**Saccharomyces cerevisiae HFI1 – SAGA complex subunit HFI1**

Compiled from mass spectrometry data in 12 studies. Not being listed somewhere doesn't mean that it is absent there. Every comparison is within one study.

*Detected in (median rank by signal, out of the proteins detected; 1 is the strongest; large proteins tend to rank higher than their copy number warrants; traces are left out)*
- cultured cells  #2700 of 4200 (10 studies, middle half 2400 to 2900)

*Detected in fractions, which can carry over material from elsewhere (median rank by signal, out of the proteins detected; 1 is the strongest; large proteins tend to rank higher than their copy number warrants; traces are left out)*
- cultured cells, chromatin  #1200 of 4600 (1 study)

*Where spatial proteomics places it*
- nucleus  yeast cells

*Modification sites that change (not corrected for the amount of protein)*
- S2 phosphorylation (Q12060): Saccharomyces cerevisiae cells grown in synthetic dextrose complete medium; rapamycin for 1 h vs untreated, in npr1 deletion cells: 3.4× higher (n=3)
- S2 phosphorylation (Q12060): Saccharomyces cerevisiae wild-type cells grown in synthetic dextrose complete medium; nitrogen starvation vs exponential growth, wild type: 2.8× higher (n=6)
- S39 phosphorylation (Q12060): Saccharomyces cerevisiae cells grown in synthetic dextrose complete medium; rapamycin for 1 h vs untreated, in npr1 deletion cells: 1.7× higher (n=3)